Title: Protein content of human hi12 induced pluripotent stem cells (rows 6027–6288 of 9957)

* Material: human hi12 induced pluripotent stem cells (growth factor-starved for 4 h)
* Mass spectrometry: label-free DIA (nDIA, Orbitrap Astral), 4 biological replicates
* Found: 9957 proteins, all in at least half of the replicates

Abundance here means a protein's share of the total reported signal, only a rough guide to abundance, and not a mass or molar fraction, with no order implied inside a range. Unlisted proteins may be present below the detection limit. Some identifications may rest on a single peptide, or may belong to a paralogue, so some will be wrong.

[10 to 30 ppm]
Mitochondrial potassium channel ATP-binding subunit (ABCB8) [Q9NUT2]; Lysosomal cobalamin transporter ABCD4 (ABCD4) [O14678]; Active breakpoint cluster region-related protein (ABR) [Q12979]; Uncharacterized aarF domain-containing protein kinase 2 (ADCK2) [Q7Z695]; Afamin (AFM) [P43652]; Protein argonaute-3 (AGO3) [Q9H9G7]; 1-acyl-sn-glycerol-3-phosphate acyltransferase gamma (AGPAT3) [Q9NRZ7]; 5-aminolevulinate synthase, non-specific, mitochondrial (ALAS1) [P13196]; Alpha-1,2-mannosyltransferase ALG9 (ALG9) [Q9H6U8]; Serine/threonine-protein phosphatase 6 regulatory ankyrin repeat subunit C (ANKRD52) [Q8NB46]; AP-4 complex subunit beta-1 (AP4B1) [Q9Y6B7]; Aprataxin and PNK-like factor (APLF) [Q8IW19]; Rho GTPase-activating protein 26 (ARHGAP26) [Q9UNA1]; AT-rich interactive domain-containing protein 4B (ARID4B) [Q4LE39]; Sarcoplasmic/endoplasmic reticulum calcium ATPase regulator ARLN (ARLN) [Q8WVX3]; Arrestin domain-containing protein 1 (ARRDC1) [Q8N5I2]; Ankyrin repeat and SOCS box protein 6 (ASB6) [Q9NWX5]; ATPase family AAA domain-containing protein 5 (ATAD5) [Q96QE3]; Autophagy-related protein 2 homolog A (ATG2A) [Q2TAZ0]; Atrophin-1 (ATN1) [P54259]; Serine/threonine-protein kinase ATR (ATR) [Q13535]; Autism susceptibility gene 2 protein (AUTS2) [Q8WXX7]; Beta-2-microglobulin (B2M) [P61769].
Beta-1,4-galactosyltransferase 3 (B4GALT3) [O60512]; BAG family molecular chaperone regulator 1 (BAG1) [Q99933]; Bublin coiled-coil protein (BBLN) [Q9BUW7]; D-beta-hydroxybutyrate dehydrogenase, mitochondrial (BDH1) [Q02338]; Beclin-1 (BECN1) [Q14457]; Bridging integrator 3 (BIN3) [Q9NQY0]; Baculoviral IAP repeat-containing protein 2 (BIRC2) [Q13490]; BolA-like protein 1 (BOLA1) [Q9Y3E2]; Breast cancer type 2 susceptibility protein (BRCA2) [P51587]; Uncharacterized protein C19orf47 (C19orf47) [Q8N9M1]; Mitochondrial protein C2orf69 (C2orf69) [Q8N8R5]; Uncharacterized protein C6orf47 (C6orf47) [O95873]; Guanine nucleotide exchange factor C9orf72 (C9orf72) [Q96LT7]; Calcineurin-binding protein cabin-1 (CABIN1) [Q9Y6J0]; Coiled-coil domain-containing protein 127 (CCDC127) [Q96BQ5]; Coiled-coil domain-containing protein 18 (CCDC18) [Q5T9S5]; Cyclin-L1 (CCNL1) [Q9UK58]; Hsp90 co-chaperone Cdc37-like 1 (CDC37L1) [Q7L3B6]; Cyclin-dependent kinase 17 (CDK17) [Q00537]; Phosphatidate cytidylyltransferase 1 (CDS1) [Q92903]; Centrosomal protein of 290 kDa (CEP290) [O15078]; Centrosomal protein of 41 kDa (CEP41) [Q9BYV8]; Centrosomal protein of 55 kDa (CEP55) [Q53EZ4].
MICOS complex subunit MIC25 (CHCHD6) [Q9BRQ6]; CLK4-associating serine/arginine rich protein (CLASRP) [Q8N2M8]; Claudin domain-containing protein 1 (CLDND1) [Q9NY35]; Dual specificity protein kinase CLK2 (CLK2) [P49760]; Very large A-kinase anchor protein (CRYBG3) [Q68DQ2]; Gamma-crystallin D (CRYGD) [P07320]; Cytochrome P450 2U1 (CYP2U1) [Q7Z449]; DDB1- and CUL4-associated factor 11 (DCAF11) [Q8TEB1]; Serine/threonine-protein kinase DCLK1 (DCLK1) [O15075]; Serine/threonine-protein kinase DCLK3 (DCLK3) [Q9C098]; Phospholipase DDHD1 (DDHD1) [Q8NEL9]; Probable ATP-dependent RNA helicase DDX60 (DDX60) [Q8IY21]; Dehydrogenase/reductase SDR family member 1 (DHRS1) [Q96LJ7]; DnaJ homolog subfamily B member 5 (DNAJB5) [O75953]; DnaJ homolog subfamily C member 5 (DNAJC5) [Q9H3Z4]; Dedicator of cytokinesis protein 4 (DOCK4) [Q8N1I0]; Diphthine--ammonia ligase (DPH6) [Q7L8W6]; Probable E3 ubiquitin-protein ligase DTX2 (DTX2) [Q86UW9]; E3 ubiquitin-protein ligase DTX3L (DTX3L) [Q8TDB6]; Transcription factor E2F4 (E2F4) [Q16254]; EEF1A lysine methyltransferase 4 (EEF1AKMT4) [P0DPD7]; Peroxisomal bifunctional enzyme (EHHADH) [Q08426]; Eukaryotic translation initiation factor 4E-binding protein 2 (EIF4EBP2) [Q13542].
ELAV-like protein 4 (ELAVL4) [P26378]; Elongator complex protein 4 (ELP4) [Q96EB1]; Mitochondrial enolase superfamily member 1 (ENOSF1) [Q7L5Y1]; Epsin-3 (EPN3) [Q9H201]; DNA excision repair protein ERCC-5 (ERCC5) [P28715]; Glutamate-rich protein 1 (ERICH1) [Q86X53]; ERO1-like protein beta (ERO1B) [Q86YB8]; Tissue factor (F3) [P13726]; Protein FAM117B (FAM117B) [Q6P1L5]; Myelin-associated neurite-outgrowth inhibitor (FAM168B) [A1KXE4]; Protein FAM3A (FAM3A) [P98173]; Protein FAM83B (FAM83B) [Q5T0W9]; FAST kinase domain-containing protein 3, mitochondrial (FASTKD3) [Q14CZ7]; F-box/LRR-repeat protein 6 (FBXL6) [Q8N531]; F-box/SPRY domain-containing protein 1 (FBXO45) [P0C2W1]; Protein fem-1 homolog B (FEM1B) [Q9UK73]; Polyphosphoinositide phosphatase (FIG4) [Q92562]; FIGNL1-interacting regulator of recombination and mitosis (FIRRM) [Q9NSG2]; Ribitol 5-phosphate transferase FKRP (FKRP) [Q9H9S5]; Fibronectin type III domain-containing protein 3B (FNDC3B) [Q53EP0]; Forkhead box protein P1 (FOXP1) [Q9H334]; Extracellular matrix organizing protein FRAS1 (FRAS1) [Q86XX4]; FRAS1-related extracellular matrix protein 2 (FREM2) [Q5SZK8].
Gamma-aminobutyric acid type B receptor subunit 1 (GABBR1) [Q9UBS5]; Galactose-1-phosphate uridylyltransferase (GALT) [P07902]; Guanidinoacetate N-methyltransferase (GAMT) [Q14353]; Gem-associated protein 8 (GEMIN8) [Q9NWZ8]; GH3 domain-containing protein (GHDC) [Q8N2G8]; Glycosyltransferase 8 domain-containing protein 1 (GLT8D1) [Q68CQ7]; G-protein coupled receptor family C group 5 member B (GPRC5B) [Q9NZH0]; Glutamate receptor-interacting protein 1 (GRIP1) [Q9Y3R0]; General transcription factor IIH subunit 1 (GTF2H1) [P32780]; HAUS augmin-like complex subunit 3 (HAUS3) [Q68CZ6]; HEAT repeat-containing protein 5A (HEATR5A) [Q86XA9]; Huntingtin-interacting protein 1-related protein (HIP1R) [O75146]; BLOC-2 complex member HPS3 (HPS3) [Q969F9]; Iron-sulfur cluster co-chaperone protein HscB (HSCB) [Q8IWL3]; Interferon-induced 35 kDa protein (IFI35) [P80217]; Intraflagellar transport protein 81 homolog (IFT81) [Q8WYA0]; Type II inositol 1,4,5-trisphosphate 5-phosphatase (INPP5B) [P32019]; Inositol polyphosphate 5-phosphatase K (INPP5K) [Q9BT40]; IQ calmodulin-binding motif-containing protein 1 (IQCB1) [Q15051]; Interleukin-1 receptor-associated kinase 1 (IRAK1) [P51617]; Interferon regulatory factor 6 (IRF6) [O14896]; Insulin receptor substrate 1 (IRS1) [P35568]; Insulin receptor substrate 2 (IRS2) [Q9Y4H2].
E3 ubiquitin-protein ligase Jade-2 (JADE2) [Q9NQC1]; Protein Jumonji (JARID2) [Q92833]; Transcription factor JunD (JUND) [P17535]; Kelch repeat and BTB domain-containing protein 8 (KBTBD8) [Q8NFY9]; Keratinocyte differentiation factor 1 (KDF1) [Q8NAX2]; Lysine-specific demethylase 4B (KDM4B) [O94953]; Krueppel-like factor 16 (KLF16) [Q9BXK1]; Kelch domain-containing protein 2 (KLHDC2) [Q9Y2U9]; Killer cell lectin-like receptor subfamily G member 2 (KLRG2) [A4D1S0]; Outer kinetochore KNL1 complex subunit KNL1 (KNL1) [Q8NG31]; Serine/threonine-protein kinase LATS1 (LATS1) [O95835]; Tyrosine-protein kinase Lck (LCK) [P06239]; Lysosomal cobalamin transport escort protein LMBD1 (LMBRD1) [Q9NUN5]; DISP complex protein LRCH3 (LRCH3) [Q96II8]; Ligand-dependent nuclear receptor-interacting factor 1 (LRIF1) [Q5T3J3]; Leucine-rich repeats and immunoglobulin-like domains protein 1 (LRIG1) [Q96JA1]; MAP kinase-activating death domain protein (MADD) [Q8WXG6]; MARVEL domain-containing protein 1 (MARVELD1) [Q9BSK0]; Methyl-CpG-binding domain protein 4 (MBD4) [O95243]; Colorectal mutant cancer protein (MCC) [P23508]; Microspherule protein 1 (MCRS1) [Q96EZ8]; Calcium uniporter regulatory subunit MCUb, mitochondrial (MCUB) [Q9NWR8]; Mediator of RNA polymerase II transcription subunit 19 (MED19) [A0JLT2].
Maternal embryonic leucine zipper kinase (MELK) [Q14680]; RNA-binding protein MEX3D (MEX3D) [Q86XN8]; MIT domain-containing protein 1 (MITD1) [Q8WV92]; MAGUK p55 subfamily member 7 (MPP7) [Q5T2T1]; Large ribosomal subunit protein mL51 (MRPL51) [Q4U2R6]; Cytochrome c oxidase subunit 1 (MT-CO1) [P00395]; Microtubule cross-linking factor 2 (MTCL2) [O94964]; Mitochondrial fission regulator 2 (MTFR2) [Q6P444]; Mitochondrial ribosome-associated GTPase 2 (MTG2) [Q9H4K7]; Mitotic-spindle organizing protein 1 (MZT1) [Q08AG7]; Nck-associated protein 5-like (NCKAP5L) [Q9HCH0]; Nuclear receptor coactivator 2 (NCOA2) [Q15596]; NADPH-dependent diflavin oxidoreductase 1 (NDOR1) [Q9UHB4]; Neogenin (NEO1) [Q92859]; Merlin (NF2) [P35240]; Non-homologous end-joining factor 1 (NHEJ1) [Q9H9Q4]; NLR family member X1 (NLRX1) [Q86UT6]; Nucleoside diphosphate kinase 6 (NME6) [O75414]; RNA-binding protein Nova-1 (NOVA1) [P51513]; GATOR1 complex protein NPRL3 (NPRL3) [Q12980]; Kinetochore-associated protein NSL1 homolog (NSL1) [Q96IY1]; Endonuclease III-like protein 1 (NTHL1) [P78549]; NAD-capped RNA hydrolase NUDT12 (NUDT12) [Q9BQG2].
2-oxoglutarate and iron-dependent oxygenase domain-containing protein 2 (OGFOD2) [Q6N063]; Presenilin-associated rhomboid-like protein, mitochondrial (PARL) [Q9H300]; Protocadherin-18 (PCDH18) [Q9HCL0]; Protocadherin beta-8 (PCDHB8) [Q9UN66]; Polycomb group RING finger protein 1 (PCGF1) [Q9BSM1]; Peroxisome biogenesis factor 10 (PEX10) [O60683]; Peroxisomal membrane protein PEX16 (PEX16) [Q9Y5Y5]; PHD finger protein 10 (PHF10) [Q8WUB8]; 14 kDa phosphohistidine phosphatase (PHPT1) [Q9NRX4]; Phytanoyl-CoA dioxygenase, peroxisomal (PHYH) [O14832]; GPI ethanolamine phosphate transferase 3, catalytic subunit (PIGO) [Q8TEQ8]; Type 2 phosphatidylinositol 4,5-bisphosphate 4-phosphatase (PIP4P2) [Q8N4L2]; Phospholipase B-like 1 (PLBD1) [Q6P4A8]; 1-phosphatidylinositol 4,5-bisphosphate phosphodiesterase eta-1 (PLCH1) [Q4KWH8]; PI-PLC X domain-containing protein 1 (PLCXD1) [Q9NUJ7]; Phospholipid scramblase 3 (PLSCR3) [Q9NRY6]; Protein phosphatase 1H (PPM1H) [Q9ULR3]; cAMP-dependent protein kinase catalytic subunit PRKX (PRKX) [P51817]; Protein arginine N-methyltransferase 6 (PRMT6) [Q96LA8]; Pre-mRNA-splicing factor 18 (PRPF18) [Q99633]; Proline-rich protein 12 (PRR12) [Q9ULL5]; Gamma-secretase subunit PEN-2 (PSENEN) [Q9NZ42]; Proteasome subunit beta type-9 (PSMB9) [P28065].
Phosphatidylserine synthase 2 (PTDSS2) [Q9BVG9]; Phosphatidylglycerophosphatase and protein-tyrosine phosphatase 1 (PTPMT1) [Q8WUK0]; Receptor-type tyrosine-protein phosphatase eta (PTPRJ) [Q12913]; Receptor-type tyrosine-protein phosphatase kappa (PTPRK) [Q15262]; Receptor-type tyrosine-protein phosphatase S (PTPRS) [Q13332]; Glutamine and serine-rich protein 1 (QSER1) [Q2KHR3]; Ras-related protein Rab-30 (RAB30) [Q15771]; Rab GTPase-activating protein 1-like (RABGAP1L) [Q5R372]; Ras-related protein Rap-2c (RAP2C) [Q9Y3L5]; Ras association domain-containing protein 2 (RASSF2) [P50749]; Ribonucleoprotein PTB-binding 2 (RAVER2) [Q9HCJ3]; CAAX prenyl protease 2 (RCE1) [Q9Y256]; Retinol dehydrogenase 12 (RDH12) [Q96NR8]; ATP-dependent DNA helicase Q5 (RECQL5) [O94762]; Receptor expression-enhancing protein 3 (REEP3) [Q6NUK4]; E3 ubiquitin-protein ligase RFWD3 (RFWD3) [Q6PCD5]; Guanine nucleotide exchange factor subunit RIC1 (RIC1) [Q4ADV7]; RNA ligase 1 (RLIG1) [Q8N999]; RUN and FYVE domain-containing protein 2 (RUFY2) [Q8WXA3]; Myotubularin-related protein 5 (SBF1) [O95248]; Sterol regulatory element-binding protein cleavage-activating protein (SCAP) [Q12770]; Secernin-3 (SCRN3) [Q0VDG4]; Thioredoxin reductase-like selenoprotein T (SELENOT) [P62341].
Semaphorin-4B (SEMA4B) [Q9NPR2]; Shugoshin 2 (SGO2) [Q562F6]; SH3 domain-containing protein 19 (SH3D19) [Q5HYK7]; Protein Shroom2 (SHROOM2) [Q13796]; Paired amphipathic helix protein Sin3b (SIN3B) [O75182]; Solute carrier family 12 member 5 (SLC12A5) [Q9H2X9]; Zinc transporter ZIP3 (SLC39A3) [Q9BRY0]; Cationic amino acid transporter 3 (SLC7A3) [Q8WY07]; Schlafen family member 11 (SLFN11) [Q7Z7L1]; Alpha-synuclein (SNCA) [P37840]; Sorbin and SH3 domain-containing protein 1 (SORBS1) [Q9BX66]; Sphingosine kinase 2 (SPHK2) [Q9NRA0]; Spindlin interactor and repressor of chromatin-binding protein (SPINDOC) [Q9BUA3]; StAR-related lipid transfer protein 13 (STARD13) [Q9Y3M8]; Stonin-1 (STON1) [Q9Y6Q2]; Sulfite oxidase, mitochondrial (SUOX) [P51687]; TBC1 domain family member 22B (TBC1D22B) [Q9NU19]; TBC domain-containing protein kinase-like protein (TBCK) [Q8TEA7]; Tudor domain-containing protein 15 (TDRD15) [B5MCY1]; Telomeric repeat-binding factor 1 (TERF1) [P54274]; Testis-expressed protein 2 (TEX2) [Q8IWB9]; Transcription factor AP-2-alpha (TFAP2A) [P05549]; Protein THEMIS2 (THEMIS2) [Q5TEJ8].
Transmembrane protein 128 (TMEM128) [Q5BJH2]; Transmembrane protein 237 (TMEM237) [Q96Q45]; Transmembrane protein 254 (TMEM254) [Q8TBM7]; Mechanosensitive cation channel TMEM63B (TMEM63B) [Q5T3F8]; Transmembrane protein 69 (TMEM69) [Q5SWH9]; Trimethyllysine dioxygenase, mitochondrial (TMLHE) [Q9NVH6]; Trinucleotide repeat-containing gene 6B protein (TNRC6B) [Q9UPQ9]; DNA topoisomerase 2-binding protein 1 (TOPBP1) [Q92547]; tRNA-splicing endonuclease subunit Sen15 (TSEN15) [Q8WW01]; tRNA-splicing endonuclease subunit Sen2 (TSEN2) [Q8NCE0]; Tetratricopeptide repeat protein 21B (TTC21B) [Q7Z4L5]; Tetratricopeptide repeat protein 9A (TTC9) [Q92623]; Tubulin--tyrosine ligase (TTL) [Q8NG68]; Gamma-tubulin complex component 6 (TUBGCP6) [Q96RT7]; Uveal autoantigen with coiled-coil domains and ankyrin repeats (UACA) [Q9BZF9]; E3 ubiquitin-protein ligase E3D (UBE3D) [Q7Z6J8]; Ubinuclein-2 (UBN2) [Q6ZU65]; Upstream stimulatory factor 1 (USF1) [P22415]; Ubiquitin carboxyl-terminal hydrolase 16 (USP16) [Q9Y5T5]; Ubiquitin carboxyl-terminal hydrolase 33 (USP33) [Q8TEY7]; Uronyl 2-sulfotransferase (UST) [Q9Y2C2]; Vang-like protein 1 (VANGL1) [Q8TAA9]; Protein WWC2 (WWC2) [Q6AWC2].
Protein YIPF1 (YIPF1) [Q9Y548]; mRNA decay activator protein ZFP36L2 (ZFP36L2) [P47974]; Zinc finger FYVE domain-containing protein 9 (ZFYVE9) [O95405]; Zinc finger protein 121 (ZNF121) [P58317]; Zinc finger protein 143 (ZNF143) [P52747]; Zinc finger protein 574 (ZNF574) [Q6ZN55]; Zinc finger protein 8 (ZNF8) [P17098]; NFX1-type zinc finger-containing protein 1 (ZNFX1) [Q9P2E3]; Zinc finger SWIM domain-containing protein 8 (ZSWIM8) [A7E2V4].